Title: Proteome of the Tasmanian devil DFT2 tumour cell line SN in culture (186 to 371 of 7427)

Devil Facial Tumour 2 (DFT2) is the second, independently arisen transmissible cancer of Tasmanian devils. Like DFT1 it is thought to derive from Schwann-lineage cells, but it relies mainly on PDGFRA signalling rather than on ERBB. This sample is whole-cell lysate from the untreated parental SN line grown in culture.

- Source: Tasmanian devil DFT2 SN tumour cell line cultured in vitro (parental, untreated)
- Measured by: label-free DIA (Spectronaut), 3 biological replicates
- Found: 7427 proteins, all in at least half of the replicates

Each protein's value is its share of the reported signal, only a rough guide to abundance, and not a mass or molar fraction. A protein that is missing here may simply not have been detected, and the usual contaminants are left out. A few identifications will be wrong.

- FABP7, Cytosolic fatty-acid binding proteins domain-containing protein | 850 ppm
- RPL18, Large ribosomal subunit protein uL15/eL18 domain-containing protein | 850 ppm
- TAGLN2, Transgelin | 850 ppm
- ARF4, ADP-ribosylation factor | 840 ppm
- VAT1, Vesicle amine transport 1 | 840 ppm
- RAP1B, small monomeric GTPase | 830 ppm
- HSPD1, 60 kDa heat shock protein, mitochondrial | 830 ppm
- CORO1C, Coronin | 830 ppm
- RPL35, Large ribosomal subunit protein uL29 | 830 ppm
- NDUFS1, NADH-ubiquinone oxidoreductase 75 kDa subunit, mitochondrial | 820 ppm
- HNRNPM, Heterogeneous nuclear ribonucleoprotein M | 810 ppm
- RPL7, Ribosomal protein L7 | 800 ppm
- NPM1, Nucleophosmin | 800 ppm
- GAPDHS, Glyceraldehyde 3-phosphate dehydrogenase NAD(P) binding domain-containing protein | 780 ppm
- VCL, Vinculin | 780 ppm
- LOC100928280, 40S ribosomal protein S4 | 780 ppm
- HSPA2, Heat shock protein family A (Hsp70) member 2 | 780 ppm
- RPL13A, Large ribosomal subunit protein uL13 | 770 ppm
- ACO2, Aconitate hydratase, mitochondrial | 760 ppm
- YWHAQ, 14-3-3 protein theta | 760 ppm
- HNRNPC, Heterogeneous nuclear ribonucleoprotein C | 760 ppm
- TLN1, Talin 1 | 750 ppm
- UBE2N, Ubiquitin conjugating enzyme E2 N | 730 ppm
- VDAC2, Uncharacterized protein | 730 ppm
- MAPK1, mitogen-activated protein kinase | 720 ppm
- LAP3, Cytosol aminopeptidase | 720 ppm
- DDX17, RNA helicase | 710 ppm
- AARS, Alanine--tRNA ligase | 710 ppm
- A0A7N4NKZ3, Microtubule associated protein 4 | 700 ppm
- GNAI1, G protein subunit alpha i1 | 700 ppm
- PPP2R1A, Protein phosphatase 2 scaffold subunit Aalpha | 700 ppm
- RPL38, Large ribosomal subunit protein eL38 | 700 ppm
- RPL11, Large ribosomal subunit protein uL5 | 690 ppm
- PRKCSH, Glucosidase 2 subunit beta | 690 ppm
- RPN1, Dolichyl-diphosphooligosaccharide--protein glycosyltransferase subunit 1 | 690 ppm
- DDX3X, RNA helicase | 680 ppm
- SRSF3, Serine and arginine rich splicing factor 3 | 680 ppm
- QKI, KH domain-containing RNA-binding protein QKI | 680 ppm
- SFXN1, Sidoreflexin | 680 ppm
- ATP1A1, Sodium/potassium-transporting ATPase subunit alpha | 680 ppm
- PSAT1, Phosphoserine aminotransferase | 680 ppm
- LOC100916735, Chaperonin containing TCP1 subunit 6B | 680 ppm
- U2AF2, Splicing factor U2AF subunit | 680 ppm
- TUBB2A, Tubulin beta chain | 680 ppm
- PLCH2, Phosphoinositide phospholipase C | 670 ppm
- RPL9, Large ribosomal subunit protein uL6 | 660 ppm
- HSPA9, Stress-70 protein, mitochondrial | 660 ppm
- LOC100915652, Small ribosomal subunit protein uS12 | 650 ppm
- RPL15, Ribosomal protein L15 | 650 ppm
- PFKFB2, 6-phosphofructo-2-kinase/fructose-2,6-biphosphatase 2 | 640 ppm
- GANAB, Glucosidase II alpha subunit | 640 ppm
- STIP1, Stress induced phosphoprotein 1 | 640 ppm
- CAPG, Capping actin protein, gelsolin like | 640 ppm
- LOC100932434, Large ribosomal subunit protein eL30 | 630 ppm
- LOC100918187, Eukaryotic translation initiation factor 3 subunit C | 630 ppm
- SUMO2, Ubiquitin-like domain-containing protein | 620 ppm
- RPS14, Ribosomal protein S14 | 620 ppm
- SEPTIN7, Septin | 620 ppm
- CANX, Calnexin | 610 ppm
- CAPZA1, F-actin-capping protein subunit alpha | 610 ppm
- PRDX3, Peroxiredoxin 3 | 610 ppm
- HNRNPH3, Heterogeneous nuclear ribonucleoprotein H3 | 610 ppm
- HMGB2, High mobility group box 2 | 610 ppm
- MAP4, Microtubule-associated protein | 600 ppm
- ATP5F1C, ATP synthase subunit gamma | 600 ppm
- PCNA, Proliferating cell nuclear antigen | 600 ppm
- CCT7, T-complex protein 1 subunit eta | 600 ppm
- PTGES3, Prostaglandin E synthase 3 | 600 ppm
- CCT2, T-complex protein 1 subunit beta | 590 ppm
- CKAP5, Cytoskeleton associated protein 5 | 590 ppm
- TMPO, Thymopoietin | 590 ppm
- EIF2S1, Eukaryotic translation initiation factor 2 subunit 1 | 580 ppm
- IGF2R, Insulin like growth factor 2 receptor | 580 ppm
- PSMC3, Proteasome 26S subunit, ATPase 3 | 580 ppm
- FLNA, Calponin-homology (CH) domain-containing protein | 580 ppm
- LOC116420404, Ribosomal protein L10e/L16 domain-containing protein | 580 ppm
- SRSF7, Serine and arginine rich splicing factor 7 | 580 ppm
- LOC100919227, Ubiquinol-cytochrome c reductase core protein 1 | 580 ppm
- RAC1, Rac family small GTPase 1 | 580 ppm
- KPNB1, Karyopherin subunit beta 1 | 570 ppm
- TKTL1, Transketolase signature 1 domain-containing protein | 570 ppm
- RAB7A, RAB7A, member RAS oncogene family | 560 ppm
- RPN2, Dolichyl-diphosphooligosaccharide--protein glycosyltransferase subunit 2 | 560 ppm
- RPL3, Ribosomal protein L3 | 560 ppm
- PARK7, protein deglycase | 550 ppm
- TRIM28, Tripartite motif containing 28 | 550 ppm
- RPS24, 40S ribosomal protein S24 | 550 ppm
- AKR1B1, Aldo-keto reductase family 1 member B | 550 ppm
- CKB, creatine kinase | 540 ppm
- SH3BGRL, SH3 domain binding glutamate rich protein like | 540 ppm
- FUBP1, K Homology domain-containing protein | 540 ppm
- LOC100914215, Histone H2A | 540 ppm
- MATR3, Matrin 3 | 540 ppm
- GDI2, Rab GDP dissociation inhibitor | 540 ppm
- ALDH7A1, aldehyde dehydrogenase (NAD(+)) | 530 ppm
- SUB1, Activated RNA polymerase II transcriptional coactivator p15 | 530 ppm
- TPM3, Tropomyosin 3 | 530 ppm
- FLNC, Filamin C | 530 ppm
- PGD, 6-phosphogluconate dehydrogenase, decarboxylating | 530 ppm
- ILF3, Interleukin enhancer binding factor 3 | 530 ppm
- CKMT1A, creatine kinase | 520 ppm
- U2AF1, U2 small nuclear RNA auxiliary factor 1 | 520 ppm
- RPL5, Ribosomal protein L5 | 520 ppm
- EEF1B2, Elongation factor 1-beta | 520 ppm
- PA2G4, Proliferation-associated 2G4 | 520 ppm
- ATP5PB, ATP synthase subunit b | 520 ppm
- CRMP1, Collapsin response mediator protein 1 | 520 ppm
- EDF1, Endothelial differentiation related factor 1 | 510 ppm
- SRSF6, RRM domain-containing protein | 510 ppm
- RPL19, Ribosomal protein L19 | 510 ppm
- S100A10, Protein S100-A10 | 500 ppm
- LRRC59, Leucine rich repeat containing 59 | 500 ppm
- GNB2, G protein subunit beta 2 | 500 ppm
- RBBP4, Histone-binding protein RBBP4 N-terminal domain-containing protein | 490 ppm
- PPP1CA, Serine/threonine-protein phosphatase | 490 ppm
- YWHAH, Tyrosine 3-monooxygenase/tryptophan 5-monooxygenase activation protein eta | 490 ppm
- PDIA4, Protein disulfide-isomerase A4 | 490 ppm
- AKR1A1, Aldo-keto reductase family 1 member A1 | 490 ppm
- CYB5R3, cytochrome-b5 reductase | 490 ppm
- IDH2, Isocitrate dehydrogenase | 490 ppm
- RPL23A, Large ribosomal subunit protein uL23 N-terminal domain-containing protein | 490 ppm
- NARS1, asparagine--tRNA ligase | 480 ppm
- NACA, NAC-A/B domain-containing protein | 480 ppm
- PDHA1, Pyruvate dehydrogenase E1 component subunit alpha | 470 ppm
- ARPC4, Actin-related protein 2/3 complex subunit 4 | 470 ppm
- RPL18A, 60S ribosomal protein L18a | 470 ppm
- AHCYL1, Adenosylhomocysteinase like 1 | 470 ppm
- HNRNPD, RRM domain-containing protein | 470 ppm
- ITGA6, Integrin subunit alpha 6 | 470 ppm
- CAP1, Adenylyl cyclase-associated protein | 470 ppm
- CAPZB, F-actin-capping protein subunit beta | 460 ppm
- LAMP1, Lysosomal associated membrane protein 1 | 460 ppm
- PTBP1, Polypyrimidine tract-binding protein 1 | 460 ppm
- UBE2V1, Ubiquitin conjugating enzyme E2 V1 | 460 ppm
- SARS1, serine--tRNA ligase | 460 ppm
- GDI1, Rab GDP dissociation inhibitor | 460 ppm
- PRMT1, Protein arginine methyltransferase 1 | 460 ppm
- EIF3A, Eukaryotic translation initiation factor 3 subunit A | 450 ppm
- APEX1, DNA-(apurinic or apyrimidinic site) endonuclease | 450 ppm
- NAP1L1, Nucleosome assembly protein 1 like 1 | 450 ppm
- DDX1, ATP-dependent RNA helicase | 450 ppm
- ST13, STI1 domain-containing protein | 450 ppm
- LOC100932646, 60S ribosomal protein L34 | 450 ppm
- OAT, Ornithine aminotransferase | 450 ppm
- RPS6, 40S ribosomal protein S6 | 440 ppm
- CAPN2, Calpain 2 | 440 ppm
- CLIC5, Chloride intracellular channel protein | 440 ppm
- MTHFD1, C-1-tetrahydrofolate synthase, cytoplasmic | 440 ppm
- PSMA6, Proteasome subunit alpha type | 440 ppm
- CBX3, Chromobox 3 | 440 ppm
- MCAM, Melanoma cell adhesion molecule | 440 ppm
- SNX3, Sorting nexin-3 | 440 ppm
- PSMD14, Proteasome 26S subunit, non-ATPase 14 | 440 ppm
- FKBP1A, peptidylprolyl isomerase | 440 ppm
- BZW1, W2 domain-containing protein | 430 ppm
- HSPA4, Heat shock 70 kDa protein 4 | 420 ppm
- HADHB, Hydroxyacyl-CoA dehydrogenase trifunctional multienzyme complex subunit beta | 420 ppm
- PSMB1, Proteasome subunit beta | 420 ppm
- PPA1, inorganic diphosphatase | 420 ppm
- FDPS, Farnesyl pyrophosphate synthase | 420 ppm
- RAB5C, RAB5C, member RAS oncogene family | 410 ppm
- GPNMB, Glycoprotein nmb | 410 ppm
- RAB11B, RAB11B, member RAS oncogene family | 410 ppm
- GSTK1, Glutathione S-transferase kappa | 410 ppm
- TENM1, Teneurin transmembrane protein 1 | 410 ppm
- TXNL1, Thioredoxin like 1 | 410 ppm
- MACROH2A1, MacroH2A.1 histone | 410 ppm
- SEC61B, Protein transport protein Sec61 subunit beta | 400 ppm
- TPM1, Tropomyosin 1 | 400 ppm
- PDAP1, PDGFA associated protein 1 | 400 ppm
- GLO1, Lactoylglutathione lyase | 400 ppm
- PSMA1, Proteasome subunit alpha type | 400 ppm
- SSR1, Translocon-associated protein subunit alpha | 400 ppm
- HMGN1, High mobility group nucleosome binding domain 1 | 400 ppm
- A0A7N4PT11, S-adenosyl-L-homocysteine hydrolase NAD binding domain-containing protein | 400 ppm
- SRSF2, RRM domain-containing protein | 400 ppm
- SEPTIN2, Septin | 400 ppm
- HNRNPR, Heterogeneous nuclear ribonucleoprotein R | 390 ppm
- ARPC5, Actin-related protein 2/3 complex subunit 5 | 390 ppm
- SPTBN1, Spectrin beta chain | 390 ppm
- CKAP4, Cytoskeleton associated protein 4 | 390 ppm
- FKBP2, peptidylprolyl isomerase | 390 ppm
- SEPTIN9, Septin 9 | 390 ppm
- SPTAN1, Spectrin alpha, non-erythrocytic 1 | 390 ppm
- TUFM, Elongation factor Tu | 390 ppm
- DEK, DEK proto-oncogene | 390 ppm